Protein abundance in wild-type Komagataella phaffii cells from glucose-limited chemostats (1 to 217 of 1085)

Komagataella phaffii (formerly Pichia pastoris) is a methylotrophic yeast widely used to produce recombinant proteins. Wild-type cells were grown in glucose-limited chemostat cultures at 25 °C and pH 5.5. They were sampled both under normoxic conditions and after the culture was shifted to hypoxia, and whole-cell extracts from these samples were pooled. Oxygen supply matters because it shapes respiration, redox balance and protein folding in the secretory pathway.

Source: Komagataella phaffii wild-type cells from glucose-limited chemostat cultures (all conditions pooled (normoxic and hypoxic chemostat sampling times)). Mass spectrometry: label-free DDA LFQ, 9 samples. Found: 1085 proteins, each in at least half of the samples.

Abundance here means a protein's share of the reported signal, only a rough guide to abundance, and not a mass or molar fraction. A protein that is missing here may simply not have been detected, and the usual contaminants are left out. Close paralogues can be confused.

| rank | gene name | name | share (%) | detected in |
| --- | --- | --- | --- | --- |
| 1 | ATP2 | ATP synthase subunit beta | 3 | 9/9 |
| 2 | TDH3 | Glyceraldehyde-3-phosphate dehydrogenase | 2.9 | 9/9 |
| 3 | MIS1-1 | C-1-tetrahydrofolate synthase, mitochondrial | 1.9 | 8/9 |
| 4 | ENO1 | Phosphopyruvate hydratase | 1.5 | 9/9 |
| 5 | PGK1 | Phosphoglycerate kinase | 1.5 | 9/9 |
| 6 | AAT1 | Aspartate aminotransferase | 1.3 | 9/9 |
| 7 | RPL33A | 60S ribosomal protein L33-A | 1.3 | 8/9 |
| 8 | ATP1 | ATP synthase subunit alpha | 1.2 | 9/9 |
| 9 | ADH2 | Alcohol dehydrogenase 2 | 1.1 | 9/9 |
| 10 | HXK1 | Phosphotransferase | 1.1 | 9/9 |
| 11 | THI4 | Thiamine thiazole synthase | 1.1 | 9/9 |
| 12 | ACO1 | Aconitate hydratase, mitochondrial | 1 | 9/9 |
| 13 | PP7435_Chr2-0908 | Putative aminopeptidase 2 | 1 | 9/9 |
| 14 | INO1 | Inositol-3-phosphate synthase | 0.97 | 9/9 |
| 15 | SAH1 | Adenosylhomocysteinase | 0.88 | 9/9 |
| 16 | YNK1 | Nucleoside diphosphate kinase | 0.83 | 9/9 |
| 17 | CIT1 | Citrate synthase | 0.81 | 9/9 |
| 18 | PRX1-2 | Mitochondrial peroxiredoxin with thioredoxin peroxidase activity | 0.77 | 9/9 |
| 19 | POX1 | Acyl-coenzyme A oxidase | 0.76 | 8/9 |
| 20 | RPS4B | 40S ribosomal protein S4 | 0.75 | 9/9 |
| 21 | LSP1 | Primary protein component of eisosomes | 0.71 | 9/9 |
| 22 | GPM1 | Phosphoglycerate mutase | 0.69 | 9/9 |
| 23 | SSB2 | Ribosome-associated molecular chaperone ATPase | 0.68 | 9/9 |
| 24 | RPL1B | Ribosomal protein | 0.67 | 9/9 |
| 25 | RPL7A | 60S ribosomal protein L7-A | 0.67 | 9/9 |
| 26 | RPS19B | 40S ribosomal protein S19-B | 0.66 | 9/9 |
| 27 | MET6 | 5-methyltetrahydropteroyltriglutamate--homocysteine S-methyltransferase | 0.65 | 9/9 |
| 28 | GND2 | 6-phosphogluconate dehydrogenase, decarboxylating | 0.65 | 9/9 |
| 29 | SSA3 | ATPase involved in protein folding | 0.63 | 9/9 |
| 30 | RPL14B | 60S ribosomal protein L14-B | 0.61 | 9/9 |
| 31 | PDC1 | Pyruvate decarboxylase isozymes | 0.58 | 9/9 |
| 32 | TKL1 | Transketolase | 0.57 | 9/9 |
| 33 | ADO1 | Adenosine kinase | 0.56 | 9/9 |
| 34 | FDH1 | Formate dehydrogenase | 0.56 | 8/9 |
| 35 | THI11 | 4-amino-5-hydroxymethyl-2-methylpyrimidine phosphate synthase | 0.56 | 9/9 |
| 36 | RPL18B | 60S ribosomal protein L18-B | 0.54 | 9/9 |
| 37 | PP7435_Chr3-1213 | Putative adhesin | 0.54 | 9/9 |
| 38 | CTA1 | Catalase | 0.53 | 9/9 |
| 39 | RPL22A | 60S ribosomal protein L22-A | 0.53 | 9/9 |
| 40 | BMH2 | Post-transcriptional level proteome regulator | 0.52 | 9/9 |
| 41 | RPS17B | 40S ribosomal protein S17-B | 0.51 | 9/9 |
| 42 | ALD4 | Aldehyde dehydrogenase | 0.51 | 9/9 |
| 43 | RPS3 | 40S ribosomal protein S3 | 0.5 | 9/9 |
| 44 | PP7435_Chr2-0990 | PKS_ER domain-containing protein | 0.5 | 9/9 |
| 45 | MDH1 | Malate dehydrogenase | 0.5 | 9/9 |
| 46 | GLK1 | Phosphotransferase | 0.49 | 9/9 |
| 47 | ACS1 | Acetyl-coenzyme A synthetase | 0.46 | 9/9 |
| 48 | PDI1 | Protein disulfide-isomerase | 0.46 | 9/9 |
| 49 | HHF2 | Histone H4 | 0.45 | 9/9 |
| 50 | ERG13 | Hydroxymethylglutaryl-CoA synthase | 0.45 | 9/9 |
| 51 | HTB2 | Histone H2B | 0.45 | 9/9 |
| 52 | ALD6-1 | Magnesium-activated aldehyde dehydrogenase, cytosolic | 0.44 | 9/9 |
| 53 | IPP1 | Inorganic diphosphatase | 0.43 | 9/9 |
| 54 | RPL19B | 60S ribosomal protein L19-B | 0.42 | 9/9 |
| 55 | TEF2 | Elongation factor 1-alpha | 0.42 | 9/9 |
| 56 | RPS7B | 40S ribosomal protein S7 | 0.42 | 9/9 |
| 57 | TAL1-1 | Transaldolase | 0.41 | 9/9 |
| 58 | HSP82 | Hsp90 chaperone | 0.4 | 9/9 |
| 59 | FBA1-1 | Fructose-bisphosphate aldolase | 0.4 | 9/9 |
| 60 | ILV5 | Ketol-acid reductoisomerase, mitochondrial | 0.4 | 9/9 |
| 61 | PP7435_Chr3-0762 | Aldehyde reductase | 0.39 | 9/9 |
| 62 | ASC1 | G-protein beta subunit and guanine nucleotide dissociation inhibitor for Gpa2p | 0.38 | 9/9 |
| 63 | ERG10 | Acetyl-CoA acetyltransferase | 0.38 | 9/9 |
| 64 | SSC1 | Hsp70 family ATPase | 0.38 | 9/9 |
| 65 | CDC19 | Pyruvate kinase | 0.37 | 9/9 |
| 66 | RPS8A | 40S ribosomal protein S8 | 0.37 | 9/9 |
| 67 | HTA2 | Histone H2A | 0.37 | 9/9 |
| 68 | RPS0B | 40S ribosomal protein S0 | 0.37 | 9/9 |
| 69 | PIL1 | Primary protein component of eisosomes | 0.37 | 9/9 |
| 70 | SBA1 | Co-chaperone protein | 0.36 | 9/9 |
| 71 | HSP60 | Chaperonin required for ATP-dependent folding of polypeptides | 0.36 | 9/9 |
| 72 | CPR1 | Peptidyl-prolyl cis-trans isomerase | 0.36 | 9/9 |
| 73 | AAT2 | Aspartate aminotransferase | 0.36 | 9/9 |
| 74 | PP7435_Chr4-0659 | Aldehyde reductase | 0.36 | 9/9 |
| 75 | RPL15B | Ribosomal protein L15 | 0.34 | 8/9 |
| 76 | TEF4 | Translational elongation factor eEF1B subunit gamma | 0.33 | 9/9 |
| 77 | PAB1 | Polyadenylate-binding protein | 0.33 | 9/9 |
| 78 | TPI1 | Triosephosphate isomerase | 0.32 | 9/9 |
| 79 | SOD1 | Superoxide dismutase | 0.32 | 9/9 |
| 80 | LPD1 | Dihydrolipoyl dehydrogenase | 0.32 | 9/9 |
| 81 | VPS70-1 | Vacuolar protein sorting-associated protein 70 | 0.3 | 9/9 |
| 82 | RPS20 | 40S ribosomal protein S20 | 0.3 | 9/9 |
| 83 | COF1 | Cofilin | 0.3 | 9/9 |
| 84 | EGD2 | Nascent polypeptide-associated complex subunit alpha | 0.29 | 9/9 |
| 85 | CMD1 | Calmodulin | 0.29 | 9/9 |
| 86 | RPL32 | 60S ribosomal protein L32 | 0.29 | 9/9 |
| 87 | ACT1 | Actin | 0.29 | 9/9 |
| 88 | RPL26B | 60S ribosomal protein L26-B | 0.29 | 9/9 |
| 89 | RPL2B | 60S ribosomal protein L2-A | 0.28 | 9/9 |
| 90 | RPL3 | 60S ribosomal protein L3 | 0.28 | 9/9 |
| 91 | RPL13B | 60S ribosomal protein L13-B | 0.27 | 9/9 |
| 92 | GAS1-1 | 1,3-beta-glucanosyltransferase | 0.27 | 9/9 |
| 93 | LYS9 | Saccharopine dehydrogenase | 0.27 | 9/9 |
| 94 | RPL8A | 60S ribosomal protein L8 | 0.27 | 9/9 |
| 95 | UGP1 | UTP--glucose-1-phosphate uridylyltransferase | 0.27 | 9/9 |
| 96 | PDX3 | Pyridoxal 5-phosphate synthase | 0.26 | 9/9 |
| 97 | IDH1 | Isocitrate dehydrogenase | 0.26 | 9/9 |
| 98 | PGI1 | Glucose-6-phosphate isomerase | 0.26 | 9/9 |
| 99 | RPL17B | 60S ribosomal protein L17-B | 0.26 | 9/9 |
| 100 | NSR1 | Pre-rRNA processing and ribosome biogenesis protein | 0.25 | 9/9 |
| 101 | RPL16A | 60S ribosomal protein L16-A | 0.25 | 9/9 |
| 102 | EFT2 | Elongation factor 2 | 0.24 | 9/9 |
| 103 | RPS9B | 40S ribosomal protein S9-B | 0.24 | 9/9 |
| 104 | IDP1 | Isocitrate dehydrogenase | 0.24 | 9/9 |
| 105 | RPL25 | 60S ribosomal protein L25 | 0.24 | 9/9 |
| 106 | CDC48 | AAA ATPase | 0.24 | 9/9 |
| 107 | RPS2 | 40S ribosomal protein S2 | 0.23 | 9/9 |
| 108 | FUM1 | Fumarate hydratase | 0.23 | 9/9 |
| 109 | TSA1 | Thioredoxin peroxidase | 0.23 | 9/9 |
| 110 | EFB1 | Translational elongation factor 1 beta | 0.23 | 9/9 |
| 111 | RPL4A | 60S ribosomal protein L4-A | 0.22 | 9/9 |
| 112 | ADE13 | Adenylosuccinate lyase | 0.22 | 9/9 |
| 113 | PMA1 | Plasma membrane ATPase | 0.22 | 9/9 |
| 114 | PET9 | ADP/ATP translocase | 0.22 | 9/9 |
| 115 | RPL31B | 60S ribosomal protein L31-B | 0.22 | 9/9 |
| 116 | RPS15 | 40S ribosomal protein S15 | 0.21 | 9/9 |
| 117 | PEP4 | Vacuolar aspartyl protease (Proteinase A) | 0.21 | 9/9 |
| 118 | MET3 | Sulfate adenylyltransferase | 0.21 | 9/9 |
| 119 | ASN2 | Asparagine synthetase | 0.21 | 9/9 |
| 120 | TPM2 | Tropomyosin-2 | 0.2 | 9/9 |
| 121 | PRE8 | 20S proteasome subunit alpha type-2 | 0.2 | 9/9 |
| 122 | IMH1 | Vesicular transport protein | 0.2 | 7/9 |
| 123 | RPS22B | Small (40S) ribosomal subunit | 0.2 | 9/9 |
| 124 | GUT1 | Glycerol kinase | 0.2 | 9/9 |
| 125 | MET17 | Methionine and cysteine synthase | 0.2 | 9/9 |
| 126 | ACH1 | Acetyl-CoA hydrolase | 0.2 | 9/9 |
| 127 | RPP0 | 60S acidic ribosomal protein P0 | 0.2 | 9/9 |
| 128 | GLR1 | Glutathione reductase | 0.19 | 9/9 |
| 129 | SOD2 | Superoxide dismutase | 0.19 | 9/9 |
| 130 | SEC53 | Phosphomannomutase | 0.19 | 9/9 |
| 131 | RPS13 | 40S ribosomal protein S13 | 0.19 | 9/9 |
| 132 | RPL20A | 60S ribosomal protein L20 | 0.19 | 9/9 |
| 133 | HHT1-2 | Histone H3 | 0.19 | 9/9 |
| 134 | TUB2 | Tubulin beta chain | 0.18 | 9/9 |
| 135 | PP7435_Chr2-1285 | Polysacc_synt_4 domain-containing protein | 0.18 | 9/9 |
| 136 | IDH2 | Isocitrate dehydrogenase | 0.18 | 9/9 |
| 137 | DAK2 | Dihydroxyacetone kinase | 0.18 | 9/9 |
| 138 | PP7435_Chr2-0248 | Uncharacterized protein | 0.18 | 9/9 |
| 139 | RPL11B | 60S ribosomal protein L11-B | 0.18 | 9/9 |
| 140 | RPL37A | Ribosomal protein L37 | 0.18 | 9/9 |
| 141 | RPL6B | 60S ribosomal protein L6-B | 0.17 | 9/9 |
| 142 | RPS31 | Ubiquitin-40S ribosomal protein S31 | 0.17 | 9/9 |
| 143 | ARO2 | Chorismate synthase | 0.17 | 9/9 |
| 144 | NPL3 | Elongation and termination regulation | 0.17 | 9/9 |
| 145 | SHM2 | Serine hydroxymethyltransferase | 0.17 | 9/9 |
| 146 | ATP3 | ATP synthase subunit gamma | 0.17 | 9/9 |
| 147 | GRS1 | Glycine--tRNA ligase | 0.17 | 9/9 |
| 148 | RPS14A | 40S ribosomal protein S14-A | 0.17 | 9/9 |
| 149 | CPR6 | Peptidyl-prolyl cis-trans isomerase | 0.17 | 9/9 |
| 150 | SNZ3 | Pyridoxal 5-phosphate synthase (glutamine hydrolyzing) | 0.17 | 9/9 |
| 151 | RPL10 | 60S ribosomal protein L10 | 0.16 | 9/9 |
| 152 | GPH1 | Alpha-1,4 glucan phosphorylase | 0.16 | 8/9 |
| 153 | RPS16B | 40S ribosomal protein S16-B | 0.16 | 9/9 |
| 154 | RPL36A | 60S ribosomal protein L36 | 0.16 | 9/9 |
| 155 | PP7435_Chr2-0099 | Metal-dependent protein hydrolase | 0.16 | 8/9 |
| 156 | RPL30 | 60S ribosomal protein L30 | 0.16 | 7/9 |
| 157 | PYC2 | Pyruvate carboxylase | 0.16 | 9/9 |
| 158 | SDH1 | Succinate dehydrogenase [ubiquinone] flavoprotein subunit, mitochondrial | 0.15 | 9/9 |
| 159 | LAT1 | Acetyltransferase component of pyruvate dehydrogenase complex | 0.15 | 9/9 |
| 160 | GUT2 | Glycerol-3-phosphate dehydrogenase | 0.15 | 9/9 |
| 161 | SSA1 | ATPase involved in protein folding | 0.15 | 9/9 |
| 162 | SSE1 | ATPase component of the heat shock protein Hsp90 chaperone complex | 0.15 | 9/9 |
| 163 | RPS1B | 40S ribosomal protein S1 | 0.15 | 9/9 |
| 164 | PDB1 | Pyruvate dehydrogenase E1 component subunit beta | 0.14 | 9/9 |
| 165 | CAR2 | Ornithine aminotransferase | 0.14 | 9/9 |
| 166 | STM1 | Translation under nutrient stress required protein | 0.14 | 9/9 |
| 167 | RPL27B | 60S ribosomal protein L27 | 0.14 | 9/9 |
| 168 | SAM2 | S-adenosylmethionine synthase | 0.14 | 9/9 |
| 169 | RPL5 | 60S ribosomal protein L5 | 0.14 | 8/9 |
| 170 | GRE3 | Aldose reductase | 0.14 | 9/9 |
| 171 | SHM1 | Serine hydroxymethyltransferase | 0.14 | 9/9 |
| 172 | GLN1 | Glutamine synthetase | 0.14 | 9/9 |
| 173 | VMA2 | Vacuolar proton pump subunit B | 0.13 | 9/9 |
| 174 | PP7435_Chr1-0419 | Uncharacterized protein | 0.13 | 9/9 |
| 175 | RPS24A | 40S ribosomal protein S24 | 0.13 | 9/9 |
| 176 | RPS5 | 40S ribosomal protein S5 | 0.13 | 9/9 |
| 177 | NTF2 | Nuclear transport factor 2 | 0.13 | 9/9 |
| 178 | MIS1-2 | Formate--tetrahydrofolate ligase | 0.13 | 9/9 |
| 179 | ZWF1 | Glucose-6-phosphate 1-dehydrogenase | 0.13 | 8/9 |
| 180 | STI1 | Hsp90 cochaperone | 0.13 | 9/9 |
| 181 | AGX1 | Alanine--glyoxylate transaminase | 0.13 | 9/9 |
| 182 | APE1 | Vacuolar aminopeptidase 1 | 0.13 | 9/9 |
| 183 | HBN1 | Putative nitroreductase | 0.13 | 9/9 |
| 184 | RPS23A | 40S ribosomal protein S23-A | 0.12 | 8/9 |
| 185 | TMA19 | Translationally-controlled tumor protein homolog | 0.12 | 9/9 |
| 186 | RPL21B | 60S ribosomal protein L21-B | 0.12 | 8/9 |
| 187 | PP7435_Chr2-0752 | Uncharacterized protein | 0.12 | 9/9 |
| 188 | LYS1 | Saccharopine dehydrogenase | 0.12 | 9/9 |
| 189 | KGD1 | Oxoglutarate dehydrogenase (succinyl-transferring) | 0.12 | 9/9 |
| 190 | PP7435_Chr4-0551 | NADPH-dependent alpha-keto amide reductase | 0.12 | 9/9 |
| 191 | RPL28 | 60S ribosomal protein L28 | 0.12 | 9/9 |
| 192 | IDP2 | Isocitrate dehydrogenase | 0.12 | 7/9 |
| 193 | CYS4 | Cystathionine beta-synthase | 0.12 | 9/9 |
| 194 | TIF2 | Translation initiation factor eIF4A | 0.12 | 9/9 |
| 195 | CRP1 | Cruciform DNA-binding protein 1 | 0.12 | 9/9 |
| 196 | ARG4 | Arginosuccinase | 0.12 | 9/9 |
| 197 | PGM2 | Phosphoglucomutase (alpha-D-glucose-1,6-bisphosphate-dependent) | 0.11 | 9/9 |
| 198 | LSC2 | Succinate--CoA ligase | 0.11 | 9/9 |
| 199 | RPL34A | 60S ribosomal protein L34-A | 0.11 | 8/9 |
| 200 | GLC3 | 1,4-alpha-glucan-branching enzyme | 0.11 | 9/9 |
| 201 | RPS12 | 40S ribosomal protein S12 | 0.11 | 9/9 |
| 202 | YEF3 | Translational elongation factor eEF1B subunit gamma | 0.11 | 9/9 |
| 203 | HIS3 | Imidazoleglycerol-phosphate dehydratase | 0.11 | 8/9 |
| 204 | SSZ1 | Zuo1p interacting Hsp70 protein | 0.11 | 9/9 |
| 205 | TMA17 | Ribosome associating protein | 0.11 | 9/9 |
| 206 | PP7435_Chr1-0040 | Uncharacterized protein | 0.11 | 9/9 |
| 207 | FPR1 | Peptidylprolyl isomerase | 0.11 | 9/9 |
| 208 | DUG1 | Cys-Gly metallodipeptidase | 0.11 | 9/9 |
| 209 | PP7435_Chr3-0135 | DAO domain-containing protein | 0.11 | 9/9 |
| 210 | CCP1-1 | Peroxidase | 0.11 | 9/9 |
| 211 | PP7435_Chr1-0815 | Glucose-6-phosphate 1-epimerase | 0.11 | 8/9 |
| 212 | TRR1 | Thioredoxin reductase | 0.11 | 9/9 |
| 213 | ADE17 | Enzyme of de novo purine biosynthesis | 0.11 | 9/9 |
| 214 | PP7435_Chr1-1506 | Putative NADP(H) oxidoreductase | 0.11 | 8/9 |
| 215 | GSY2 | Glycogen [starch] synthase | 0.11 | 9/9 |
| 216 | ICL1 | Isocitrate lyase | 0.1 | 9/9 |
| 217 | PP7435_Chr2-0186 | NmrA domain-containing protein | 0.1 | 9/9 |

The most abundant proteins include the glycolytic enzymes glyceraldehyde-3-phosphate dehydrogenase, enolase, phosphoglycerate kinase and phosphoglycerate mutase, together with the alpha and beta subunits of mitochondrial ATP synthase and many ribosomal proteins. The fermentative enzymes pyruvate decarboxylase and alcohol dehydrogenase 2 also rank high, as do TCA-cycle enzymes such as aconitase and citrate synthase. Because the pool mixes normoxic and hypoxic samples, these abundances reflect an average over both oxygen regimes.